Arabidopsis thaliana RPL4A, Large ribosomal subunit protein uL4z

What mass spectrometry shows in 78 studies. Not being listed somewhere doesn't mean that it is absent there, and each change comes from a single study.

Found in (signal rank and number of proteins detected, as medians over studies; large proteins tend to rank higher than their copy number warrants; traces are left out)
* embryo; #3 of 1900 (1 study)
* mature pollen; #23 of 3700 (1 study)
* whole plant; #80 of 4600 (5 studies, 47 to 210)
* cell suspension culture; #140 of 4800 (1 study)
* cultured cells; #120 of 3500 (3 studies, 77 to 190)
* root; #170 of 5700 (6 studies, 120 to 370)
* seed; #170 of 4600 (2 studies, 140 to 200)
* dry seed; #140 of 2800 (1 study)
* rosette; #150 of 2500 (5 studies, 72 to 470)
* seedling (Arabidopsis thaliana with Actinacidiphila bryophytorum); #150 of 2400 (1 study)
* seedling; #220 of 3800 (20 studies, middle half 130 to 320)
* seedling (Arabidopsis thaliana with Actinacidiphila cocklensis); #170 of 2400 (1 study)
* shoot; #320 of 4400 (5 studies, 120 to 800)
* leaf; #320 of 2300 (16 studies, middle half 210 to 440)
* leaf epidermis; #580 of 3700 (1 study)
* leaf epidermis (Arabidopsis thaliana with Fusarium graminearum); #590 of 3600 (1 study)
* leaf trichomes; #560 of 940 (1 study)

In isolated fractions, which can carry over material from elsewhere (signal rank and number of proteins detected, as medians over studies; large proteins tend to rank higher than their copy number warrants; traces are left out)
* root, plasma membrane; #46 of 4800 (1 study)
* cultured cells, clathrin-coated vesicles; #43 of 3400 (1 study)
* seed, monosomes; #75 of 6300 (1 study)
* leaf, cell wall; #64 of 2300 (1 study)
* cotyledon, soluble fraction; #74 of 1800 (1 study)
* cell suspension culture, soluble fraction; #140 of 6000 (1 study)
* leaf, membranes; #100 of 2000 (2 studies, 94 to 100)
* seed, polysomes; #190 of 5300 (1 study)
* inflorescence, nuclei-enriched extract; #170 of 3200 (1 study)
* leaf nuclei, nuclear extract; #150 of 1600 (1 study)
* chloroplasts; #250 of 3700 (1 study)
* leaf, ammonium sulfate fraction; #160 of 1300 (1 study)
* leaf, soluble fraction; #300 of 2000 (2 studies, 230 to 380)
* leaf, thylakoid membranes; #460 of 2000 (1 study)

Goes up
* phosphate vs phosphate-starved — Arabidopsis thaliana suspension cell cultures — 1.7x (n=4)
* combined high light and chilling stress (72 h) vs control conditions, in Col-0 — rosette leaves of Arabidopsis thaliana Col-0 plants — 6.5x (n=3)
* 26 h vs 6 h after imbibition — seeds of Arabidopsis thaliana Col-0 — 1.8x (n=3)
* 48 h phosphate resupply vs continued phosphate starvation — shoots of Arabidopsis thaliana seedlings — 1.6x (n=4)

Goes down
* simultaneous copper and iron deficiency vs control — rosette leaves of hydroponically grown Arabidopsis thaliana Col-0 plants — 2.1x (n=4)
* 150 mM NaCl for 2 days vs untreated, in Col-0 — seedlings of Arabidopsis thaliana Col-0 — 2.2x (n=3)
* 150 mM NaCl for 2 days vs untreated, in bes1-D — seedlings of Arabidopsis thaliana bes1-D mutant — 2.1x (n=3)

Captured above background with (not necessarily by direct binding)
* UV crosslinked vs non-crosslinked oligo(dT) capture — oligo(dT) RNA interactome capture pull-downs from leaves of mature Arabidopsis thaliana Col-0 plants — 2.5x (n=4)
* RPL18 pull-down vs Col-0 control — immunoprecipitates from mitochondria-enriched fractions of Arabidopsis thaliana seedlings — 20x (n=2)
* TML-GFP pull-down vs Col-0 control pull-down — anti-GFP pull-downs from 5-day-old Arabidopsis thaliana seedlings — 2.8x (n=3)
* ERC1-TurboID pull-down vs TurboID alone — streptavidin pull-downs of biotinylated proteins from Arabidopsis thaliana seedlings expressing TurboID — 2.3x (n=3)
* m7GTP cap pull-down vs blank agarose bead control, mock-inoculated — m7GTP cap pull-downs from whole eif4e1 knockout Arabidopsis thaliana plants vs blank agarose bead pull-downs from whole eif4e1 knockout Arabidopsis thaliana plants — quantified only in KO mock cap (n=2)